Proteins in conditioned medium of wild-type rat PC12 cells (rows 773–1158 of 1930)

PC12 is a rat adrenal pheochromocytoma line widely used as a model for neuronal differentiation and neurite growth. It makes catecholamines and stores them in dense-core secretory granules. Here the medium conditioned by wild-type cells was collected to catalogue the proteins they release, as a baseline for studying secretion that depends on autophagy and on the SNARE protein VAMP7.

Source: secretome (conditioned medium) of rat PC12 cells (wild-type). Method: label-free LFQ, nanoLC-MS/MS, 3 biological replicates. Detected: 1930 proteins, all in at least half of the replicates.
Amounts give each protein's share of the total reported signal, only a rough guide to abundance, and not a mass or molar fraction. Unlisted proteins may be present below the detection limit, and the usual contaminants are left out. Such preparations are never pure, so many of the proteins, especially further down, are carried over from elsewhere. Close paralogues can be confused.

rank	symbol	accession	protein_name	share (ppm)
773	Neo1	P97603	Neogenin	91
774	Gmfb	Q63228	Glia maturation factor beta	91
775	Trim2	D3ZQG6	Tripartite motif-containing protein 2	91
776	Cdh2	Q9Z1Y3	Cadherin-2	91
777	Gclm	P48508	Glutamate--cysteine ligase regulatory subunit	91
778	Sfr1	Q6TXG9	Swi5-dependent recombination DNA repair protein 1 homolog	91
779	Pnpo	O88794	Pyridoxine-5'-phosphate oxidase	90
780	Nherf1	Q9JJ19	Na(+)/H(+) exchange regulatory cofactor NHE-RF1	90
781	Nf1	P97526	Neurofibromin	90
782	Copg2	D4ABY2	Coatomer subunit gamma-2	90
783	Dnajc8	Q642C0	DnaJ homolog subfamily C member 8	90
784	Khdrbs1	Q91V33	KH domain-containing, RNA-binding, signal transduction-associated protein 1	90
785	Ufm1	Q5BJP3	Ubiquitin-fold modifier 1	89
786	Rock2	Q62868	Rho-associated protein kinase 2	89
787	Nedd8	Q71UE8	Ubiquitin-like protein NEDD8	89
788	Cdc42bpb	Q7TT49	Serine/threonine-protein kinase MRCK beta	88
789	Nmral1	P86172	NmrA-like family domain-containing protein 1	88
790	Tjp1	A0A0G2K2P5	Tight junction protein ZO-1	88
791	Pi4ka	O08662	Phosphatidylinositol 4-kinase alpha	87
792	Gsta6	Q6AXY0	Glutathione S-transferase A6	87
793	Naga	Q66H12	Alpha-N-acetylgalactosaminidase	87
794	Scfd1	Q62991	Sec1 family domain-containing protein 1	87
795	Rab3d	Q63942	GTP-binding protein Rab-3D	87
796	Bag6	Q6MG49	Large proline-rich protein BAG6	86
797	Prepl	Q5HZA6	Prolyl endopeptidase-like	86
798	Snrpb/Snrpn	P17136	Small nuclear ribonucleoprotein-associated protein B	86
799	Pdcd6	G3V7W1	Programmed cell death protein 6	86
800	Elp1	Q8VHU4	Elongator complex protein 1	85
801	Ggact	Q4KM86	Gamma-glutamylaminecyclotransferase	85
802	Pfdn2	B0BN18	Prefoldin subunit 2	85
803	Cops4	Q68FS2	COP9 signalosome complex subunit 4	85
804	Mpi	Q68FX1	Mannose-6-phosphate isomerase	85
805	Hyou1	Q63617	Hypoxia up-regulated protein 1	84
806	Gphn	Q03555	Gephyrin	84
807	Sod2	P07895	Superoxide dismutase [Mn], mitochondrial	84
808	Vdac2	P81155	Non-selective voltage-gated ion channel VDAC2	84
809	Hmgcs1	P17425	Hydroxymethylglutaryl-CoA synthase, cytoplasmic	84
810	Dld	Q6P6R2	Dihydrolipoyl dehydrogenase, mitochondrial	84
811	Skp1	Q6PEC4	S-phase kinase-associated protein 1	84
812	Pgls	P85971	6-phosphogluconolactonase	83
813	Plcd1	P10688	1-phosphatidylinositol 4,5-bisphosphate phosphodiesterase delta-1	83
814	Eif2b4	Q63186	Translation initiation factor eIF2B subunit delta	82
815	Adam10	Q10743	Disintegrin and metalloproteinase domain-containing protein 10	82
816	Kyat1	Q08415	Kynurenine--oxoglutarate transaminase 1	82
817	Uggt1	Q9JLA3	UDP-glucose:glycoprotein glucosyltransferase 1	82
818	Nae1	Q9Z1A5	NEDD8-activating enzyme E1 regulatory subunit	82
819	Rpl34	P11250	Large ribosomal subunit protein eL34	81
820	Rpl31	P62902	Large ribosomal subunit protein eL31	81
821	Ndrg3	Q6AYR2	Protein NDRG3	80
822	Prps1	P60892	Ribose-phosphate pyrophosphokinase 1	80
823	Gnai3	P08753	Guanine nucleotide-binding protein G(i) subunit alpha-3	80
824	Rpl35a	P04646	Large ribosomal subunit protein eL33	79
825	Stk24	B0LT89	Serine/threonine-protein kinase 24	79
826	Snx3	Q5U211	Sorting nexin-3	79
827	Plod3	Q5U367	Multifunctional procollagen lysine hydroxylase and glycosyltransferase LH3	78
828	Csnk2b	P67874	Casein kinase II subunit beta	78
829	Stc2	Q9R0K8	Stanniocalcin-2	78
830	Elac2	Q8CGS5	Zinc phosphodiesterase ELAC protein 2	77
831	Ostf1	Q6P686	Osteoclast-stimulating factor 1	77
832	Uchl3	Q91Y78	Ubiquitin carboxyl-terminal hydrolase isozyme L3	76
833	Wdr77	Q4QR85	Methylosome protein WDR77	76
834	Rwdd1	Q99ND9	RWD domain-containing protein 1	76
835	Aip	Q5FWY5	AH receptor-interacting protein	76
836	Paics	P51583	Bifunctional phosphoribosylaminoimidazole carboxylase/phosphoribosylaminoimidazole succinocarboxamide synthetase	76
837	Fnta	Q04631	Protein farnesyltransferase/geranylgeranyltransferase type-1 subunit alpha	76
838	Niban2	B4F7E8	Protein Niban 2	76
839	Cr1l	Q63135	Complement component receptor 1-like protein	76
840	Nrcam	P97686	Neuronal cell adhesion molecule	76
841	Cygb	Q921A4	Cytoglobin	76
842	Nrp1	Q9QWJ9	Neuropilin-1	76
843	Ccs	Q9JK72	Copper chaperone for superoxide dismutase	75
844	Dnase2	Q9QZK8	Deoxyribonuclease-2-alpha	75
845	Hk2	P27881	Hexokinase-2	75
846	Syt1	P21707	Synaptotagmin-1	75
847	Synj1	Q62910	Synaptojanin-1	74
848	Hnrnpdl	Q3SWU3	Heterogeneous nuclear ribonucleoprotein D-like	74
849	Wdr12	P61480	Ribosome biogenesis protein WDR12	74
850	Rpl26	P12749	Large ribosomal subunit protein uL24	74
851	Gstt2	P30713	Glutathione S-transferase theta-2	74
852	Prkra	Q4V8C7	Interferon-inducible double-stranded RNA-dependent protein kinase activator A	74
853	Bzw1	Q6P7P5	eIF5-mimic protein 2	73
854	Rps24	P62850	Small ribosomal subunit protein eS24	73
855	Nudt21	Q4KM65	Cleavage and polyadenylation specificity factor subunit 5	73
856	Ube2z	Q3B7D1	Ubiquitin-conjugating enzyme E2 Z	73
857	Agrn	P25304	Agrin	72
858	Tmem132a	Q80WF4	Transmembrane protein 132A	72
859	Abhd6	Q5XI64	Monoacylglycerol lipase ABHD6	72
860	Rab3a	P63012	Ras-related protein Rab-3A	71
861	Riox2	Q8CFC1	Ribosomal oxygenase 2	71
862	Nudt5	Q6AY63	ADP-sugar pyrophosphatase	71
863	Tpm2	P58775	Tropomyosin beta chain	71
864	Naa11	Q4V8K3	N-alpha-acetyltransferase 11	70
865	Mapk12	Q63538	Mitogen-activated protein kinase 12	70
866	Cmbl	Q7TP52	Carboxymethylenebutenolidase homolog	70
867	Arhgef1	Q9Z1I6	Rho guanine nucleotide exchange factor 1	70
868	Ehd3	Q8R491	EH domain-containing protein 3	70
869	Septin5	Q9JJM9	Septin-5	69
870	Magoh	Q27W02	Protein mago nashi homolog	69
871	Abcf1	Q6MG08	ATP-binding cassette sub-family F member 1	69
872	Agfg1	Q4KLH5	Arf-GAP domain and FG repeat-containing protein 1	69
873	Safb	O88453	Scaffold attachment factor B1	69
874	Ppm1b	P35815	Protein phosphatase 1B	68
875	Nptn	P97546	Neuroplastin	68
876	Acot7	Q64559	Cytosolic acyl coenzyme A thioester hydrolase	68
877	Elavl4	O09032	ELAV-like protein 4	68
878	Suox	Q07116	Sulfite oxidase, mitochondrial	68
879	Lgmn	Q9R0J8	Legumain	68
880	Ilk	Q99J82	Scaffold protein ILK	68
881	Gucy1b1	P20595	Guanylate cyclase soluble subunit beta-1	68
882	Lamb2	P15800	Laminin subunit beta-2	67
883	Prkacb	P68182	cAMP-dependent protein kinase catalytic subunit beta	67
884	Dnaja1	P63036	DnaJ homolog subfamily A member 1	67
885	Sirpa	P97710	Tyrosine-protein phosphatase non-receptor type substrate 1	67
886	Mapre2	Q3B8Q0	Microtubule-associated protein RP/EB family member 2	67
887	Exoc4	Q62824	Exocyst complex component 4	66
888	Tubg1	P83888	Tubulin gamma-1 chain	66
889	Clic4	Q9Z0W7	Chloride intracellular channel protein 4	66
890	Strn3	P58405	Striatin-3	66
891	Asah1	Q6P7S1	Acid ceramidase	66
892	Eif2b5	Q64350	Translation initiation factor eIF2B subunit epsilon	65
893	Tra2b	P62997	Transformer-2 protein homolog beta	65
894	Arhgef2	Q5FVC2	Rho guanine nucleotide exchange factor 2	65
895	Phyhipl	Q6AYN4	Phytanoyl-CoA hydroxylase-interacting protein-like	65
896	Rtn3	Q6RJR6	Reticulon-3	65
897	Fntb	Q02293	Protein farnesyltransferase subunit beta	65
898	Aacs	Q9JMI1	Acetoacetyl-CoA synthetase	65
899	Dkc1	P40615	H/ACA ribonucleoprotein complex subunit DKC1	64
900	Sf3a2	Q6AXT8	Splicing factor 3A subunit 2	64
901	Tsg101	Q6IRE4	Tumor susceptibility gene 101 protein	63
902	Elp2	Q496Z0	Elongator complex protein 2	63
903	Slk	O08815	STE20-like serine/threonine-protein kinase	63
904	Ckmt1	P25809	Creatine kinase U-type, mitochondrial	63
905	Atp7a	P70705	Copper-transporting ATPase 1	63
906	Stxbp2	Q62753	Syntaxin-binding protein 2	63
907	Btd	Q5FVF9	Biotinidase	62
908	Rap1a	P62836	Ras-related protein Rap-1A	62
909	Vac14	Q80W92	Protein VAC14 homolog	62
910	Ctbp1	Q9Z2F5	C-terminal-binding protein 1	62
911	Aopep	P69527	Aminopeptidase O	62
912	Rras	D3Z8L7	Ras-related protein R-Ras	62
913	Akr7a2	Q8CG45	Aflatoxin B1 aldehyde reductase member 2	62
914	Erp29	P52555	Endoplasmic reticulum resident protein 29	61
915	Sarnp	Q498U4	SAP domain-containing ribonucleoprotein	61
916	Ppp6c	Q64620	Serine/threonine-protein phosphatase 6 catalytic subunit	61
917	Scrn2	Q6AYR8	Secernin-2	60
918	Gtf2f2	Q01750	General transcription factor IIF subunit 2	60
919	Erap1	Q9JJ22	Endoplasmic reticulum aminopeptidase 1	60
920	Ctnnb1	Q9WU82	Catenin beta-1	60
921	Clns1a	Q04753	Methylosome subunit pICln	60
922	Ap3m1	P53676	AP-3 complex subunit mu-1	60
923	Stat3	P52631	Signal transducer and activator of transcription 3	59
924	Rpl30	P62890	Large ribosomal subunit protein eL30	59
925	Itsn1	Q9WVE9	Intersectin-1	58
926	Ptprs	Q64605	Receptor-type tyrosine-protein phosphatase S	58
927	Mmp13	P23097	Collagenase 3	58
928	Atp2b4	Q64542	Plasma membrane calcium-transporting ATPase 4	58
929	Hspd1	P63039	60 kDa heat shock protein, mitochondrial	58
930	Ache	P37136	Acetylcholinesterase	58
931	Nagk	P81799	N-acetyl-D-glucosamine kinase	58
932	Mpst	P97532	3-mercaptopyruvate sulfurtransferase	57
933	Tuba1a/Tuba3a	P68370	Tubulin alpha-1A chain	57
934	Ykt6	Q5EGY4	Synaptobrevin homolog YKT6	57
935	Gss	P46413	Glutathione synthetase	57
936	Ciapin1	Q5XID1	Anamorsin	57
937	Rabep1	O35550	Rab GTPase-binding effector protein 1	57
938	Mvp	Q62667	Major vault protein	57
939	Ak1	P39069	Adenylate kinase isoenzyme 1	57
940	Gdap2	Q66H63	Ganglioside-induced differentiation-associated-protein 2	57
941	Ampd2	Q02356	AMP deaminase 2	57
942	Trpc3	Q9JMI9	Short transient receptor potential channel 3	56
943	Trip10	P97531	Cdc42-interacting protein 4	56
944	Gtpbp1	D2XV59	GTP-binding protein 1	56
945	Prkca	P05696	Protein kinase C alpha type	56
946	Slc18a1	Q01818	Chromaffin granule amine transporter	56
947	Ptprn	Q63259	Receptor-type tyrosine-protein phosphatase-like N	56
948	Sdcbp	Q9JI92	Syntenin-1	56
949	Csde1	P18395	Cold shock domain-containing protein E1	56
950	Myl3/Myl1	P16409	Myosin light chain 3	56
951	Pcyt1a	P19836	Choline-phosphate cytidylyltransferase A	56
952	Mprip	Q9ERE6	Myosin phosphatase Rho-interacting protein	55
953	Pcnp	Q7TP40	PEST proteolytic signal-containing nuclear protein	55
954	Gsk3b	P18266	Glycogen synthase kinase-3 beta	55
955	Cpne1	D4A1R8	Copine-1	55
956	Atg3	Q6AZ50	Ubiquitin-like-conjugating enzyme ATG3	55
957	Pacs1	O88588	Phosphofurin acidic cluster sorting protein 1	55
958	Rps27l	P24051	Small ribosomal subunit protein eS27-like	54
959	Eif4h	Q5XI72	Eukaryotic translation initiation factor 4H	54
960	Opa1	Q2TA68	Dynamin-like GTPase OPA1, mitochondrial	54
961	Dbn1	Q07266	Drebrin	54
962	Gna11	Q9JID2	Guanine nucleotide-binding protein subunit alpha-11	54
963	Aimp2	Q32PX2	Aminoacyl tRNA synthase complex-interacting multifunctional protein 2	54
964	Rpl36	P39032	Large ribosomal subunit protein eL36	53
965	Rpl38	P63174	Large ribosomal subunit protein eL38	53
966	Rps5	P24050	Small ribosomal subunit protein uS7	53
967	Acyp2	P35745	Acylphosphatase-2	53
968	Cnp	P13233	2',3'-cyclic-nucleotide 3'-phosphodiesterase	52
969	Napa	P54921	Alpha-soluble NSF attachment protein	52
970	Pip4k2c	O88370	Phosphatidylinositol 5-phosphate 4-kinase type-2 gamma	52
971	Oat	P04182	Ornithine aminotransferase, mitochondrial	52
972	Prrc1	Q3T1I4	Protein PRRC1	51
973	Slc4a8	Q6RVG2	Electroneutral sodium bicarbonate exchanger 1	51
974	Rps17	P04644	Small ribosomal subunit protein eS17	51
975	Nup93	Q66HC5	Nuclear pore complex protein Nup93	51
976	Ddx21	Q3B8Q1	Nucleolar RNA helicase 2	51
977	Sumo1	Q5I0H3	Small ubiquitin-related modifier 1	51
978	H2aj/H2ac25	A9UMV8	Histone H2A.J	51
979	Mapre3	Q5XIT1	Microtubule-associated protein RP/EB family member 3	50
980	Picalm	O55012	Phosphatidylinositol-binding clathrin assembly protein	50
981	Ppt1	P45479	Palmitoyl-protein thioesterase 1	50
982	Ret	G3V9H8	Proto-oncogene tyrosine-protein kinase receptor Ret	50
983	Plrg1	Q9WUC8	Pleiotropic regulator 1	49
984	Prpsap2	O08618	Phosphoribosyl pyrophosphate synthase-associated protein 2	49
985	Mmp3	P03957	Stromelysin-1	49
986	Brcc3	B2RYM5	Lys-63-specific deubiquitinase BRCC36	49
987	Pcyt2	O88637	Ethanolamine-phosphate cytidylyltransferase	49
988	Sqstm1	O08623	Sequestosome-1	49
989	Cfdp1	Q75UQ2	Craniofacial development protein 1	49
990	Oplah	P97608	5-oxoprolinase	49
991	Tbca	Q6PEC1	Tubulin-specific chaperone A	48
992	Elob	P62870	Elongin-B	48
993	Unc5c	Q761X5	Netrin receptor UNC5C	48
994	Zranb2	O35986	Zinc finger Ran-binding domain-containing protein 2	48
995	Psap	P10960	Prosaposin	48
996	Washc2	Q80X08	WASH complex subunit 2	48
997	Arl1	P61212	ADP-ribosylation factor-like protein 1	48
998	Dctn4	Q9QUR2	Dynactin subunit 4	48
999	Pygl	P09811	Glycogen phosphorylase, liver form	48
1000	Brox	Q4V8K5	BRO1 domain-containing protein BROX	48
1001	Eipr1	Q5PPK9	EARP and GARP complex-interacting protein 1	48
1002	Irf2bpl	Q5EIC4	Probable E3 ubiquitin-protein ligase IRF2BPL	47
1003	Rnps1	Q6AYK1	RNA-binding protein with serine-rich domain 1	47
1004	Adam15	Q9QYV0	Disintegrin and metalloproteinase domain-containing protein 15	47
1005	Lonp1	Q924S5	Lon protease homolog, mitochondrial	47
1006	Shtn1	A0MZ67	Shootin-1	47
1007	Fam234a	Q5M7W6	Protein FAM234A	47
1008	Cdk5	Q03114	Cyclin-dependent kinase 5	46
1009	Macf1	D3ZHV2	Microtubule-actin cross-linking factor 1	46
1010	Aarsd1	Q5XI97	Alanyl-tRNA editing protein Aarsd1	46
1011	Cirbp	P60825	Cold-inducible RNA-binding protein	46
1012	Rab34	Q5U1Y1	Ras-related protein Rab-34	46
1013	Stat5b/Stat5a	P52632	Signal transducer and activator of transcription 5B	46
1014	Calu	O35783	Calumenin	46
1015	Sord	P27867	Sorbitol dehydrogenase	46
1016	Hsd17b4	P97852	Peroxisomal multifunctional enzyme type 2	46
1017	M6pr	Q6AY20	Cation-dependent mannose-6-phosphate receptor	46
1018	Hikeshi	Q5M808	Protein Hikeshi	46
1019	Acadl	P15650	Long-chain specific acyl-CoA dehydrogenase, mitochondrial	46
1020	Lxn	Q64361	Latexin	46
1021	Loxl2	B5DF27	Lysyl oxidase homolog 2	45
1022	Tkfc	Q4KLZ6	Triokinase/FMN cyclase	45
1023	Usp15	Q9R085	Ubiquitin carboxyl-terminal hydrolase 15	45
1024	Hspb8	Q9EPX0	Heat shock protein beta-8	45
1025	Usp10	Q3KR59	Ubiquitin carboxyl-terminal hydrolase 10	45
1026	Ubxn1	Q499N6	UBX domain-containing protein 1	45
1027	Ubtf	P25977	Nucleolar transcription factor 1	45
1028	Stc1	P97574	Stanniocalcin-1	45
1029	Tprg1l	A8WCF8	Tumor protein p63-regulated gene 1-like protein	44
1030	Smc3	P97690	Structural maintenance of chromosomes protein 3	44
1031	Diaph1	F1M775	Protein diaphanous homolog 1	43
1032	Rbbp9	O88350	Serine hydrolase RBBP9	43
1033	Map1s	P0C5W1	Microtubule-associated protein 1S	43
1034	Ddx39a	Q5U216	ATP-dependent RNA helicase DDX39A	43
1035	Ceacam1	P16573	Cell adhesion molecule CEACAM1	43
1036	Arrdc1	B0BNL6	Arrestin domain-containing protein 1	43
1037	Hgs	Q9JJ50	Hepatocyte growth factor-regulated tyrosine kinase substrate	43
1038	Nln	P42676	Neurolysin, mitochondrial	43
1039	Arf4	P61751	ADP-ribosylation factor 4	43
1040	Igfbp6	P35572	Insulin-like growth factor-binding protein 6	43
1041	Elavl1	B5DF91	ELAV-like protein 1	43
1042	Eif2b2	Q62818	Translation initiation factor eIF2B subunit beta	42
1043	Ncbp1	Q56A27	Nuclear cap-binding protein subunit 1	42
1044	Mesd	Q5U2R7	LRP chaperone MESD	42
1045	Psph	Q5M819	Phosphoserine phosphatase	42
1046	P56571	P56571	ES1 protein homolog, mitochondrial	42
1047	Man2c1	P21139	Alpha-mannosidase 2C1	42
1048	Crip2	P36201	Cysteine-rich protein 2	42
1049	Bag5	Q5QJC9	BAG family molecular chaperone regulator 5	42
1050	Idh2	P56574	Isocitrate dehydrogenase [NADP], mitochondrial	42
1051	Ist1	Q568Z6	IST1 homolog	42
1052	Ralb	P36860	Ras-related protein Ral-B	41
1053	Prkaa1	P54645	5'-AMP-activated protein kinase catalytic subunit alpha-1	41
1054	Kpna1	P83953	Importin subunit alpha-5	41
1055	Fmr1	Q80WE1	Fragile X messenger ribonucleoprotein 1	41
1056	Bin1	O08839	Myc box-dependent-interacting protein 1	41
1057	Rpl35	P17078	Large ribosomal subunit protein uL29	41
1058	Mapk9	P49186	Mitogen-activated protein kinase 9	40
1059	Psmd9	Q9WTV5	26S proteasome non-ATPase regulatory subunit 9	40
1060	Prpf6	A1A5S1	Pre-mRNA-processing factor 6	40
1061	Nlgn2	Q62888	Neuroligin-2	40
1062	Prpsap1	Q63468	Phosphoribosyl pyrophosphate synthase-associated protein 1	40
1063	Arfgap3	Q4KLN7	ADP-ribosylation factor GTPase-activating protein 3	40
1064	Map6	Q63560	Microtubule-associated protein 6	40
1065	Cd81	Q62745	CD81 antigen	40
1066	Etfa	P13803	Electron transfer flavoprotein subunit alpha, mitochondrial	40
1067	H1-1	D4A3K5	Histone H1.1	40
1068	Arf5	P84083	ADP-ribosylation factor 5	40
1069	S100a10	P05943	Protein S100-A10	40
1070	Gstt1	Q01579	Glutathione S-transferase theta-1	39
1071	Acp5	P29288	Tartrate-resistant acid phosphatase type 5	39
1072	Nup153	P49791	Nuclear pore complex protein Nup153	39
1073	Necap1	P69682	Adaptin ear-binding coat-associated protein 1	39
1074	Rab35	Q5U316	Ras-related protein Rab-35	39
1075	Ppp1r12a	Q10728	Protein phosphatase 1 regulatory subunit 12A	39
1076	Unc45a	Q32PZ3	Protein unc-45 homolog A	38
1077	Smarce1	Q56A18	SWI/SNF-related matrix-associated actin-dependent regulator of chromatin subfamily E member 1	38
1078	Slc25a4	Q05962	ADP/ATP translocase 1	38
1079	Lrrc7	P70587	Leucine-rich repeat-containing protein 7	38
1080	Ada	Q920P6	Adenosine deaminase	38
1081	Ngfr	P07174	Tumor necrosis factor receptor superfamily member 16	38
1082	Exosc9	Q4QR75	Exosome complex component RRP45	38
1083	Nif3l1	Q4V7D6	NIF3-like protein 1	38
1084	Gnl1	Q6MG06	Guanine nucleotide-binding protein-like 1	38
1085	Myadm	Q6VBQ5	Myeloid-associated differentiation marker	38
1086	Glud1	P10860	Glutamate dehydrogenase 1, mitochondrial	38
1087	Llgl1	Q8K4K5	Lethal(2) giant larvae protein homolog 1	38
1088	Ggh	Q62867	Gamma-glutamyl hydrolase	38
1089	Adprh	Q02589	ADP-ribosylhydrolase ARH1	38
1090	Naa25	Q6QI44	N-alpha-acetyltransferase 25, NatB auxiliary subunit	38
1091	Araf	P14056	Serine/threonine-protein kinase A-Raf	37
1092	Tuba1c	Q6AYZ1	Tubulin alpha-1C chain	37
1093	Fam3c	Q810F4	Protein FAM3C	37
1094	Tufm	P85834	Elongation factor Tu, mitochondrial	37
1095	Calm3/Calm2/Calm1/…	P0DP31	Calmodulin-3	37
1096	Carm1	Q4AE70	Histone-arginine methyltransferase CARM1	36
1097	Sirt5	Q68FX9	NAD-dependent protein deacylase sirtuin-5, mitochondrial	36
1098	Dynll2/Dynll1	Q78P75	Dynein light chain 2, cytoplasmic	36
1099	Efnb1	P52796	Ephrin-B1	36
1100	Atox1	Q9WUC4	Copper transport protein ATOX1	36
1101	Cat	P04762	Catalase	36
1102	Dnajc5	P60905	DnaJ homolog subfamily C member 5	36
1103	Alad	P06214	Delta-aminolevulinic acid dehydratase	36
1104	Sh3glb1	Q6AYE2	Endophilin-B1	36
1105	Acbd3	Q7TNY6	Golgi resident protein GCP60	35
1106	Uxs1	Q5PQX0	UDP-glucuronic acid decarboxylase 1	35
1107	Jpt1	Q6AXU6	Jupiter microtubule associated homolog 1	35
1108	Fbxo3	D4ABP9	F-box only protein 3	35
1109	Dus3l	Q3KRC5	tRNA-dihydrouridine(47) synthase [NAD(P)(+)]-like	35
1110	Gar1	Q6AYA1	H/ACA ribonucleoprotein complex subunit 1	35
1111	Sec22b	Q4KM74	Vesicle-trafficking protein SEC22b	35
1112	Atp6ap1	O54715	V-type proton ATPase subunit S1	35
1113	Nfasc	P97685	Neurofascin	35
1114	Pcbd1	P61459	Pterin-4-alpha-carbinolamine dehydratase	35
1115	Dnajb11	Q6TUG0	DnaJ homolog subfamily B member 11	35
1116	Slc7a1	P30823	High affinity cationic amino acid transporter 1	35
1117	Fau	P62864	Small ribosomal subunit protein eS30	34
1118	Ccdc50	Q810U0	Coiled-coil domain-containing protein 50	34
1119	Chd5	D3ZD32	Chromodomain-helicase-DNA-binding protein 5	34
1120	Hspbp1	Q6IMX7	Hsp70-binding protein 1	34
1121	Cpped1	Q66H71	Serine/threonine-protein phosphatase CPPED1	34
1122	Rpl32	P62912	Large ribosomal subunit protein eL32	34
1123	Hps6	Q7M733	BLOC-2 complex member HPS6	34
1124	Hspa2	P14659	Heat shock-related 70 kDa protein 2	34
1125	Tiprl	A2VCX1	TIP41-like protein	34
1126	Esd	B0BNE5	S-formylglutathione hydrolase	34
1127	Tagln	P31232	Transgelin	33
1128	Renbp	P51607	N-acylglucosamine 2-epimerase	33
1129	Stmn1	P13668	Stathmin	33
1130	Jpt2	Q5BK20	Jupiter microtubule associated homolog 2	33
1131	Ddx46	Q62780	Probable ATP-dependent RNA helicase DDX46	33
1132	Tyms	P45352	Thymidylate synthase	33
1133	Rtn1	Q64548	Reticulon-1	33
1134	Rpa2	Q63528	Replication protein A 32 kDa subunit	33
1135	Matr3	P43244	Matrin-3	33
1136	Gmppa	Q5XIC1	Mannose-1-phosphate guanylyltransferase regulatory subunit alpha	32
1137	Ubr4	Q2TL32	E3 ubiquitin-protein ligase UBR4	32
1138	Ppp1cc	P63088	Serine/threonine-protein phosphatase PP1-gamma catalytic subunit	32
1139	Ptk2	O35346	Focal adhesion kinase 1	32
1140	Nutf2	P61972	Nuclear transport factor 2	32
1141	Uba3	Q99MI7	NEDD8-activating enzyme E1 catalytic subunit	32
1142	Csnk1g3/Csnk1g2	Q62763	Casein kinase I isoform gamma-3	32
1143	Mob1a	Q3T1J9	MOB kinase activator 1A	32
1144	Slco3a1	Q99N02	Solute carrier organic anion transporter family member 3A1	32
1145	Nudt3	Q566C7	Diphosphoinositol polyphosphate phosphohydrolase 1	32
1146	Slc25a3	P16036	Solute carrier family 25 member 3	31
1147	Pgp	D3ZDK7	Glycerol-3-phosphate phosphatase	31
1148	Rock1	Q63644	Rho-associated protein kinase 1	31
1149	Furin	P23377	Furin	31
1150	Trmt61a	Q6AY46	tRNA (adenine(58)-N(1))-methyltransferase catalytic subunit TRMT61A	31
1151	Rtn4rl1	Q80WD0	Reticulon-4 receptor-like 1	31
1152	Lrrc57	Q5FVI3	Leucine-rich repeat-containing protein 57	31
1153	Cmas	P69060	N-acylneuraminate cytidylyltransferase	31
1154	Lamp1	P14562	Lysosome-associated membrane glycoprotein 1	31
1155	Bles03	Q566Q8	UPF0696 protein C11orf68 homolog	31
1156	Rae1	Q3SWS8	mRNA export factor	31
1157	Scamp1	P56603	Secretory carrier-associated membrane protein 1	31
1158	Csnk1a1	P97633	Casein kinase I isoform alpha	30